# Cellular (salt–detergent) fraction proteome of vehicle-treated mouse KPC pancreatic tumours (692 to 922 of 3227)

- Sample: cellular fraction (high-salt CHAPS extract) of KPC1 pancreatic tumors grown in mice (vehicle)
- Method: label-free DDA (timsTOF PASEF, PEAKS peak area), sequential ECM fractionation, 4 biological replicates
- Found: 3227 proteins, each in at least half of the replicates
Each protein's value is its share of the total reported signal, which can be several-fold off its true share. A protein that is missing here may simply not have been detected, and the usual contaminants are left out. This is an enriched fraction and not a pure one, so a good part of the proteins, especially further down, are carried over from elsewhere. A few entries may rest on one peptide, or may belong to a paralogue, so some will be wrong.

gene_name	protein_id	amount (%)	annotated_in
Ddah2	Q99LD8	0.022	cytoplasm and mitochondrion
Atp1b3	P97370	0.022	apical cell membrane and basolateral cell membrane
Rab18	P35293	0.022	endoplasmic reticulum and Golgi
Vdac3	Q60931	0.022	mitochondrion and membrane
Fkbp4	P30416	0.022	cytoplasm and cytosol
Prmt1	Q9JIF0	0.022	nucleus and nucleoplasm
Bub3	Q9WVA3	0.022	nucleus and chromosome
Eif3f	Q9DCH4	0.022	cytoplasm
Ppid	Q9CR16	0.022	cytoplasm and nucleus
Mtpn	P62774	0.022	cytoplasm and nucleus
Psmd12	Q9D8W5	0.022	
Tagln	P37804	0.022	cytoplasm
Dctn1	O08788	0.022	cytoplasm and cytoskeleton
Actr1a	P61164	0.021	cytoplasm and cytoskeleton
Vasp	P70460	0.021	cytoplasm and cytoskeleton
Sec22b	O08547	0.021	endoplasmic reticulum and Golgi
F13a1	Q8BH61	0.021	cytoplasm and secreted
Rpl15	Q9CZM2	0.021	cytoplasm
Pdlim5	Q8CI51	0.021	postsynaptic density and presynapse
St13	Q99L47	0.021	cytoplasm
Esyt1	Q3U7R1	0.021	endoplasmic reticulum and cell membrane
Srsf1	Q6PDM2	0.021	cytoplasm and nucleus
Mat2a	Q3THS6	0.021	
Me2	Q99KE1	0.021	mitochondrion
Psmd7	P26516	0.021	
Cmpk1	Q9DBP5	0.021	nucleus and cytoplasm
Cavin1	O54724	0.021	membrane and caveola
Psmd13	Q9WVJ2	0.021	
Abce1	P61222	0.021	cytoplasm and mitochondrion
Eif2s3x	Q9Z0N1	0.021	cytoplasm and cytosol
Ak1	Q9R0Y5	0.021	cytoplasm
Matr3	Q8K310	0.02	nucleus
Atp5mf	P56135	0.02	mitochondrion
Gpd1	P13707	0.02	cytoplasm
Rpl38	Q9JJI8	0.02	cytoplasm
Txnrd1	Q9JMH6	0.02	cytoplasm
Rpl27	P61358	0.02	cytoplasm and cytosol
Esyt2	Q3TZZ7	0.02	cell membrane and endoplasmic reticulum
Khsrp	Q3U0V1	0.02	nucleus and cytoplasm
Pitpna	P53810	0.02	cytoplasm and nucleus
Atp1b1	P14094	0.02	cell membrane and apical cell membrane
Ehd4	Q9EQP2	0.02	early endosome membrane and recycling endosome membrane
Cd14	P10810	0.02	cell membrane and secreted
Hnrnpll	Q921F4	0.02	
Hibadh	Q99L13	0.02	mitochondrion
Orm1	Q60590	0.02	secreted
Camk2d	Q6PHZ2	0.02	cell membrane and sarcolemma
Ilf3	Q9Z1X4	0.02	nucleus and nucleolus
Kif5b	Q61768	0.02	cytoplasm and cytoskeleton
Psmc1	P62192	0.02	cytoplasm and nucleus
Acads	Q07417	0.02	mitochondrion
Ube2n	P61089	0.02	nucleus and cytoplasm
Naga	Q9QWR8	0.019	lysosome
Atl3	Q91YH5	0.019	endoplasmic reticulum
P4ha1	Q60715	0.019	endoplasmic reticulum
Hmgb2	P30681	0.019	nucleus and chromosome
Plod3	Q9R0E1	0.019	rough endoplasmic reticulum and endoplasmic reticulum
Blvra	Q9CY64	0.019	cytoplasm and cytosol
Ddx6	P54823	0.019	cytoplasm and p-body
Ctsh	P49935	0.019	lysosome
Cdh1	P09803	0.019	cell junction and adherens junction
Cfl2	P45591	0.019	nucleus and cytoplasm
Acot9	Q9R0X4	0.019	mitochondrion
Tpm1	P58771	0.019	cytoplasm and cytoskeleton
Dld	O08749	0.019	mitochondrion and nucleus
Sh3bgrl3	Q91VW3	0.019	cytoplasm and cytosol
Immt	Q8CAQ8	0.019	mitochondrion
Sec23a	Q01405	0.019	cytoplasmic vesicle and copii-coated vesicle membrane
Xpo1	Q6P5F9	0.019	cytoplasm and nucleus
Sri	Q6P069	0.019	cytoplasm and sarcoplasmic reticulum membrane
U2af2	P26369	0.019	nucleus
Snu13	Q9D0T1	0.019	nucleus and nucleolus
Fdps	Q920E5	0.019	cytoplasm
Mapk1	P63085	0.019	cytoplasm and cytoskeleton
Ptgis	O35074	0.019	endoplasmic reticulum
Ptpn6	P29351	0.019	cytoplasm and nucleus
Cpne3	Q8BT60	0.019	nucleus and cytoplasm
Ugp2	Q91ZJ5	0.019	cytoplasm
Lman1	Q9D0F3	0.019	endoplasmic reticulum and Golgi
Nop58	Q6DFW4	0.019	nucleus and nucleolus
Uap1l1	Q3TW96	0.019	
Ces1c	P23953	0.019	endoplasmic reticulum
Myh10	Q61879	0.018	cell projection and lamellipodium
Ehd2	Q8BH64	0.018	cell membrane and membrane
Cyb5a	P56395	0.018	endoplasmic reticulum and microsome membrane
Nt5e	Q61503	0.018	cell membrane
Ola1	Q9CZ30	0.018	cytoplasm and nucleus
Itga3	Q62470	0.018	cell membrane and cell projection
Vil1	Q62468	0.018	cytoplasm and cytoskeleton
Copz1	P61924	0.018	cytoplasm and Golgi
Nutf2	P61971	0.018	cytoplasm and cytosol
Sec23b	Q9D662	0.018	cytoplasmic vesicle and copii-coated vesicle membrane
Adk	P55264	0.018	nucleus and cytoplasm
Bpnt1	Q9Z0S1	0.018	
Bcat2	O35855	0.018	mitochondrion
Lima1	Q9ERG0	0.018	cytoplasm and cell junction
Ctsa	P16675	0.018	lysosome
Rida	P52760	0.018	cytoplasm and nucleus
Cyrib	Q921M7	0.018	membrane and mitochondrion
Thy1	P01831	0.018	cell membrane
Upf1	Q9EPU0	0.018	cytoplasm and p-body
Serpina1b	P22599	0.018	secreted
Aifm1	Q9Z0X1	0.018	mitochondrion and cytoplasm
Ly6a	P05533	0.018	cell membrane
Rbbp4	Q60972	0.018	nucleus and chromosome
Rpl29	P47915	0.018	cytoplasm
Rcc1	Q8VE37	0.017	nucleus and chromosome
Aldh7a1	Q9DBF1	0.017	cytoplasm and cytosol
Pgm2	Q7TSV4	0.017	cytoplasm and cytosol
Ssr4	Q62186	0.017	endoplasmic reticulum
Eif3h	Q91WK2	0.017	cytoplasm
Tmod3	Q9JHJ0	0.017	cytoplasm and cytoskeleton
Ddost	O54734	0.017	endoplasmic reticulum
Scfd1	Q8BRF7	0.017	cytoplasm and endoplasmic reticulum
Acsl4	Q9QUJ7	0.017	mitochondrion and peroxisome
Rnpep	Q8VCT3	0.017	secreted
Ndufs2	Q91WD5	0.017	mitochondrion
Nsf	P46460	0.017	cytoplasm
Akr1c13	Q8VC28	0.017	
Lonp1	Q8CGK3	0.017	mitochondrion
Iars2	Q8BIJ6	0.017	mitochondrion
Flii	Q9JJ28	0.017	nucleus and cytoplasm
Lamp2	P17047	0.017	lysosome and endosome membrane
Sucla2	Q9Z2I9	0.017	mitochondrion
Ctsz	Q9WUU7	0.017	lysosome
Ndufv1	Q91YT0	0.017	mitochondrion
Mcm2	P97310	0.017	nucleus and chromosome
Mcm4	P49717	0.017	nucleus and chromosome
Arhgdib	Q61599	0.017	cytoplasm and cytosol
Rap1b	Q99JI6	0.017	cell membrane and cytoplasm
Eloc	P83940	0.017	nucleus
Dcn	P28654	0.017	secreted and extracellular space
Lamp1	P11438	0.017	lysosome and endosome membrane
Ide	Q9JHR7	0.016	cytoplasm and cytosol
Naca	P70670	0.016	cytoplasm and nucleus
Gspt1	Q8R050	0.016	
Erp29	P57759	0.016	endoplasmic reticulum and melanosome
Pdlim1	O70400	0.016	cytoplasm and cytoskeleton
Aimp1	P31230	0.016	nucleus and cytoplasm
Flnc	Q8VHX6	0.016	cytoplasm and membrane
Eif4g1	Q6NZJ6	0.016	cytoplasm and nucleus
Mcm7	Q61881	0.016	nucleus and chromosome
Sfxn3	Q91V61	0.016	mitochondrion
Sf3b1	Q99NB9	0.016	nucleus
Smc3	Q9CW03	0.016	nucleus and chromosome
Rhoa	Q9QUI0	0.016	cell membrane and cytoplasm
Puf60	Q3UEB3	0.016	nucleus
Sdhb	Q9CQA3	0.016	mitochondrion
Psmb10	O35955	0.016	cytoplasm and nucleus
Ap1b1	O35643	0.016	cytoplasmic vesicle and clathrin-coated vesicle membrane
Irgm1	Q60766	0.016	Golgi and cell membrane
Mcm3	P25206	0.016	nucleus and chromosome
Myh11	O08638	0.016	melanosome and cytoplasm
Mthfd1l	Q3V3R1	0.016	mitochondrion
Naxe	Q8K4Z3	0.016	mitochondrion and secreted
Vcam1	P29533	0.016	cell membrane and secreted
Dnm2	P39054	0.016	cytoplasm and cytoskeleton
Krt20	Q9D312	0.016	
Park7	Q99LX0	0.016	cell membrane and cytoplasm
Asph	Q8BSY0	0.016	endoplasmic reticulum and sarcoplasmic reticulum membrane
Rps15	P62843	0.016	cytoplasm
Ube2l3	P68037	0.016	nucleus and cytoplasm
Asns	Q61024	0.016	
Clic4	Q9QYB1	0.016	cytoplasm and cytoskeleton
Idh3g	P70404	0.015	mitochondrion
Itga6	Q61739	0.015	cell membrane
Plxnb2	B2RXS4	0.015	cell membrane
Pmm2	Q9Z2M7	0.015	cytoplasm
Blvrb	Q923D2	0.015	cytoplasm
Acad9	Q8JZN5	0.015	mitochondrion
Vcan	Q62059	0.015	secreted and extracellular space
Apeh	Q8R146	0.015	cytoplasm
Ppic	P30412	0.015	cytoplasm
Metap1	Q8BP48	0.015	cytoplasm
Lxn	P70202	0.015	cytoplasm
Nsfl1c	Q9CZ44	0.015	nucleus and Golgi
Ephx2	P34914	0.015	cytoplasm and peroxisome
Cad	B2RQC6	0.015	cytoplasm and nucleus
Tubb4b	P68372	0.015	cytoplasm and cytoskeleton
Srm	Q64674	0.015	
Basp1	Q91XV3	0.015	cell membrane and cell projection
Abhd14b	Q8VCR7	0.015	cytoplasm and nucleus
Metap2	O08663	0.015	cytoplasm
Myg1	Q9JK81	0.015	nucleus and nucleoplasm
Cd81	P35762	0.015	cell membrane and basolateral cell membrane
Ahsa1	Q8BK64	0.015	cytoplasm and cytosol
Tjp2	Q9Z0U1	0.015	cell junction and adherens junction
Psme2	P97372	0.015	
Cnbp	P53996	0.015	nucleus and cytoplasm
Gnai3	Q9DC51	0.014	cytoplasm and cell membrane
Tax1bp3	Q9DBG9	0.014	cytoplasm and nucleus
Snx5	Q9D8U8	0.014	endosome and early endosome
Erap1	Q9EQH2	0.014	endoplasmic reticulum
Fah	P35505	0.014	
Ctse	P70269	0.014	endosome
Ngp	O08692	0.014	secreted and cytoplasmic granule
Aebp1	Q640N1	0.014	secreted and cytoplasm
Pls1	Q3V0K9	0.014	cytoplasm and cell projection
Stom	P54116	0.014	cell membrane and cytoplasm
Ppp2r2a	Q6P1F6	0.014	
Cdc37	Q61081	0.014	cytoplasm
Cbx3	P23198	0.014	nucleus
Rab10	P61027	0.014	cytoplasmic vesicle membrane and Golgi
Col6a1	Q04857	0.014	secreted and extracellular space
Prkar1a	Q9DBC7	0.014	cell membrane
Ipo7	Q9EPL8	0.014	cytoplasm and nucleus
Lman2	Q9DBH5	0.014	Golgi
Plod2	Q9R0B9	0.014	rough endoplasmic reticulum membrane
Psmb7	P70195	0.014	cytoplasm and nucleus
Agrn	A2ASQ1	0.014	synapse and cell membrane
Cope	O89079	0.014	cytoplasm and Golgi
Plod1	Q9R0E2	0.014	rough endoplasmic reticulum membrane
Ipo9	Q91YE6	0.014	cytoplasm and nucleus
Ppp1ca	P62137	0.014	cytoplasm and nucleus
Snrpf	P62307	0.014	cytoplasm and cytosol
Pdxdc1	Q99K01	0.014	
Nt5c2	Q3V1L4	0.014	cytoplasm and cytosol
P4ha2	Q60716	0.014	endoplasmic reticulum
Atxn10	P28658	0.014	cytoplasm and perinuclear region
Psmd14	O35593	0.014	
Hdgf	P51859	0.014	nucleus and cytoplasm
Rps28	P62858	0.013	cytoplasm and cytosol
Mcm5	P49718	0.013	nucleus and chromosome
Top2b	Q64511	0.013	nucleus and nucleolus
Numa1	E9Q7G0	0.013	nucleus and nucleoplasm
Smarca5	Q91ZW3	0.013	nucleus and chromosome
Sfxn1	Q99JR1	0.013	mitochondrion
Snrpd2	P62317	0.013	cytoplasm and cytosol
Myadm	O35682	0.013	membrane
Plaa	P27612	0.013	nucleus and cytoplasm
Ube2v1	Q9CZY3	0.013	nucleus